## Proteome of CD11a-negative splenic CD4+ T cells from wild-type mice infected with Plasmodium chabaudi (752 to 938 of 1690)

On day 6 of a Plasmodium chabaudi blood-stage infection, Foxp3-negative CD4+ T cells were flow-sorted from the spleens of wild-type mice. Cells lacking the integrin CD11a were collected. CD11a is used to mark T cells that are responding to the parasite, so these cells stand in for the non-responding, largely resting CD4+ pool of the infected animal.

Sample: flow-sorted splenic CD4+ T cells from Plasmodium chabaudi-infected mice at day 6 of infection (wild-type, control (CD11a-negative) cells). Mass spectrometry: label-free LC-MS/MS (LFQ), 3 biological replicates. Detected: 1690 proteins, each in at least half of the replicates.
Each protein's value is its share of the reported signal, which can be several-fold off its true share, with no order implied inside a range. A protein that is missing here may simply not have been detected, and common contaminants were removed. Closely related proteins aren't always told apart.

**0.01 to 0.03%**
- Aak1 AP2-associated protein kinase 1
- Abce1 ATP-binding cassette sub-family E member 1
- Ablim1 Actin-binding LIM protein 1
- Acadvl Very long-chain specific acyl-CoA dehydrogenase, mitochondrial
- Acly ATP-citrate synthase
- Acot2/Acot1 Acyl-coenzyme A thioesterase 2, mitochondrial
- Actr1a Alpha-centractin
- Acyp1 Acylphosphatase-1
- Aip AH receptor-interacting protein
- Apbb1ip Amyloid beta A4 precursor protein-binding family B member 1-interacting protein
- Arcn1 Coatomer subunit delta
- Arhgef6 Rho guanine nucleotide exchange factor 6
- Arpc5l Actin-related protein 2/3 complex subunit 5-like protein
- Atp5me ATP synthase F(0) complex subunit e, mitochondrial
- Bdh1 D-beta-hydroxybutyrate dehydrogenase, mitochondrial
- Bud31 Protein BUD31 homolog
- Cad Multifunctional protein CAD
- Capg Macrophage-capping protein
- Caprin1 Caprin-1
- Casp8 Caspase-8
- Cd247 T-cell surface glycoprotein CD3 zeta chain
- Cd3g T-cell surface glycoprotein CD3 gamma chain
- Cdc5l Cell division cycle 5-like protein
- Chordc1 Cysteine and histidine-rich domain-containing protein 1
- Ckb Creatine kinase B-type
- Copg1 Coatomer subunit gamma-1
- Cpsf2 Cleavage and polyadenylation specificity factor subunit 2
- Cstf2 Cleavage stimulation factor subunit 2
- Ctcf Transcriptional repressor CTCF
- Ctsa Lysosomal protective protein
- Ctsd Cathepsin D
- Cyb5a Cytochrome b5
- Ddost Dolichyl-diphosphooligosaccharide--protein glycosyltransferase 48 kDa subunit
- Dlat Dihydrolipoyllysine-residue acetyltransferase component of pyruvate dehydrogenase complex, mitochondrial
- Dlst Dihydrolipoyllysine-residue succinyltransferase component of 2-oxoglutarate dehydrogenase complex, mitochondrial
- Dnmt1 DNA (cytosine-5)-methyltransferase 1
- Ehd3 EH domain-containing protein 3
- Eif3f Eukaryotic translation initiation factor 3 subunit F
- Eif3g Eukaryotic translation initiation factor 3 subunit G
- Eif4g1 Eukaryotic translation initiation factor 4 gamma 1
- Eif4h Eukaryotic translation initiation factor 4H
- Elob Elongin-B
- Erap1 Endoplasmic reticulum aminopeptidase 1
- Etf1 Eukaryotic peptide chain release factor subunit 1
- Fam107b Protein FAM107B
- Fen1 Flap endonuclease 1
- Fip1l1 Pre-mRNA 3'-end-processing factor FIP1
- G3bp1 Ras GTPase-activating protein-binding protein 1
- Gars1 Glycine--tRNA ligase
- Gdi1 Rab GDP dissociation inhibitor alpha
- Glod4 Glyoxalase domain-containing protein 4
- Gls Glutaminase kidney isoform, mitochondrial
- Glyr1 Cytokine-like nuclear factor N-PAC
- Gmps GMP synthase [glutamine-hydrolyzing]
- H1-0 Histone H1.0
- H2-Q7/H2-Q9/H2-Q8 H-2 class I histocompatibility antigen, Q7 alpha chain
- Hsd17b10 3-hydroxyacyl-CoA dehydrogenase type-2
- Hyou1 Hypoxia up-regulated protein 1
- Ilf2 Interleukin enhancer-binding factor 2
- Isoc1 Isochorismatase domain-containing protein 1
- Kcnab2 Voltage-gated potassium channel subunit beta-2
- Kpna4 Importin subunit alpha-3
- Letm1 Mitochondrial proton/calcium exchanger protein
- Lrpprc Leucine-rich PPR motif-containing protein, mitochondrial
- Lrrc47 Leucine-rich repeat-containing protein 47
- Lsm2 U6 snRNA-associated Sm-like protein LSm2
- Lypla1 Acyl-protein thioesterase 1
- Lypla2 Acyl-protein thioesterase 2
- Mecp2 Methyl-CpG-binding protein 2
- Msto1 Protein misato homolog 1
- Nampt Nicotinamide phosphoribosyltransferase
- Nars1 Asparagine--tRNA ligase, cytoplasmic
- Ndufa10 NADH dehydrogenase [ubiquinone] 1 alpha subcomplex subunit 10, mitochondrial
- Ndufa8 NADH dehydrogenase [ubiquinone] 1 alpha subcomplex subunit 8
- Ndufs3 NADH dehydrogenase [ubiquinone] iron-sulfur protein 3, mitochondrial
- Ndufv1 NADH dehydrogenase [ubiquinone] flavoprotein 1, mitochondrial
- Ndufv2 NADH dehydrogenase [ubiquinone] flavoprotein 2, mitochondrial
- Nfkb1 Nuclear factor NF-kappa-B p105 subunit
- Nhp2 H/ACA ribonucleoprotein complex subunit 2
- Nit2 Omega-amidase NIT2
- Nsf Vesicle-fusing ATPase
- Nup93 Nuclear pore complex protein Nup93
- Nutf2 Nuclear transport factor 2
- Oxct1 Succinyl-CoA:3-ketoacid coenzyme A transferase 1, mitochondrial
- Pabpn1 Polyadenylate-binding protein 2
- Parp1 Poly [ADP-ribose] polymerase 1
- Pdcd6 Programmed cell death protein 6
- Pds5b Sister chromatid cohesion protein PDS5 homolog B
- Phf5a PHD finger-like domain-containing protein 5A
- Plaa Phospholipase A-2-activating protein
- Pnkp Bifunctional polynucleotide phosphatase/kinase
- Poldip3 Polymerase delta-interacting protein 3
- Polr2b DNA-directed RNA polymerase II subunit RPB2
- Ppib Peptidyl-prolyl cis-trans isomerase B
- Ppid Peptidyl-prolyl cis-trans isomerase D
- Ppm1g Protein phosphatase 1G
- Ppp1cb Serine/threonine-protein phosphatase PP1-beta catalytic subunit
- Ppp2r2a Serine/threonine-protein phosphatase 2A 55 kDa regulatory subunit B alpha isoform
- Ppp6r1 Serine/threonine-protein phosphatase 6 regulatory subunit 1
- Prkacb cAMP-dependent protein kinase catalytic subunit beta
- Prkcsh Glucosidase 2 subunit beta
- Prpf6 Pre-mRNA-processing factor 6
- Psmb4 Proteasome subunit beta type-4
- Psmb9 Proteasome subunit beta type-9
- Psmc1 26S proteasome regulatory subunit 4
- Psmc3 26S proteasome regulatory subunit 6A
- Psmc4 26S proteasome regulatory subunit 6B
- Psmc5 26S proteasome regulatory subunit 8
- Psmd3 26S proteasome non-ATPase regulatory subunit 3
- Psmd6 26S proteasome non-ATPase regulatory subunit 6
- Psmd7 26S proteasome non-ATPase regulatory subunit 7
- Psmd8 26S proteasome non-ATPase regulatory subunit 8
- Ptpn1 Tyrosine-protein phosphatase non-receptor type 1
- Pym1 Partner of Y14 and mago
- Qars1 Glutamine--tRNA ligase
- Rab14 Ras-related protein Rab-14
- Rab5c Ras-related protein Rab-5C
- Rac1/Rac3 Ras-related C3 botulinum toxin substrate 1
- Rad21 Double-strand-break repair protein rad21 homolog
- Rasal3 RAS protein activator like-3
- Rdx Radixin
- Rpa3 Replication protein A 14 kDa subunit
- Rpl29 Large ribosomal subunit protein eL29
- Rps21 Small ribosomal subunit protein eS21
- Rps24 Small ribosomal subunit protein eS24
- Rps29 Small ribosomal subunit protein uS14
- Rsl1d1 Ribosomal L1 domain-containing protein 1
- Scp2 Sterol carrier protein 2
- Sdhb Succinate dehydrogenase [ubiquinone] iron-sulfur subunit, mitochondrial
- Sec23b Protein transport protein Sec23B
- Sephs1 Selenide, water dikinase 1
- Sf3b6 Splicing factor 3B subunit 6
- Sfxn1 Sideroflexin-1
- Shmt1 Serine hydroxymethyltransferase, cytosolic
- Snw1 SNW domain-containing protein 1
- Son Protein SON
- Spcs2 Signal peptidase complex subunit 2
- Srsf10 Serine/arginine-rich splicing factor 10
- Sucla2 Succinate--CoA ligase [ADP-forming] subunit beta, mitochondrial
- Tars1 Threonine--tRNA ligase 1, cytoplasmic
- Timm8a1 Mitochondrial import inner membrane translocase subunit Tim8 A
- Tmsb10 Thymosin beta-10
- Tomm34 Mitochondrial import receptor subunit TOM34
- Tuba1a/Tuba3a Tubulin alpha-1A chain
- Txndc17 Thioredoxin domain-containing protein 17
- Usp14 Ubiquitin carboxyl-terminal hydrolase 14
- Znf207 BUB3-interacting and GLEBS motif-containing protein ZNF207

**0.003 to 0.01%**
- Adss2 Adenylosuccinate synthetase isozyme 2
- Afg2a/Katnal2 ATPase family gene 2 protein homolog A
- Akap8 A-kinase anchor protein 8
- Ankrd44 Serine/threonine-protein phosphatase 6 regulatory ankyrin repeat subunit B
- Apeh Acylamino-acid-releasing enzyme
- Atp5mf ATP synthase F(0) complex subunit f, mitochondrial
- Bin1 Myc box-dependent-interacting protein 1
- Blmh Bleomycin hydrolase
- Capn2 Calpain-2 catalytic subunit
- Clint1 Clathrin interactor 1
- Cox6c Cytochrome c oxidase subunit 6C
- Csnk2b Casein kinase II subunit beta
- Echs1 Enoyl-CoA hydratase, mitochondrial
- FAM120A Constitutive coactivator of PPAR-gamma-like protein 1
- Gspt1 Eukaryotic peptide chain release factor GTP-binding subunit ERF3A
- Hars1 Histidine--tRNA ligase, cytoplasmic
- Lsm3 U6 snRNA-associated Sm-like protein LSm3
- Lsm6 U6 snRNA-associated Sm-like protein LSm6
- Map4 Microtubule-associated protein 4
- Mat2a S-adenosylmethionine synthase isoform type-2
- Mki67 Proliferation marker protein Ki-67
- Mlec Malectin
- Mtarc2 Mitochondrial amidoxime reducing component 2
- Napa Alpha-soluble NSF attachment protein
- Ostf1 Osteoclast-stimulating factor 1
- Pfkl ATP-dependent 6-phosphofructokinase, liver type
- Pqbp1 Polyglutamine-binding protein 1
- Prpf40a Pre-mRNA-processing factor 40 homolog A
- Psmd5 26S proteasome non-ATPase regulatory subunit 5
- Smu1 WD40 repeat-containing protein SMU1
- Spr Sepiapterin reductase
- Srsf6 Serine/arginine-rich splicing factor 6
- Sugt1 Protein SGT1 homolog
- Supt6h Transcription elongation factor SPT6
- Tbca Tubulin-specific chaperone A
- Tomm22 Mitochondrial import receptor subunit TOM22 homolog
- Trip12 E3 ubiquitin-protein ligase TRIP12
- Uqcrb Cytochrome b-c1 complex subunit 7
- Wipf1 WAS/WASL-interacting protein family member 1
- Zc3hav1 Zinc finger CCCH-type antiviral protein 1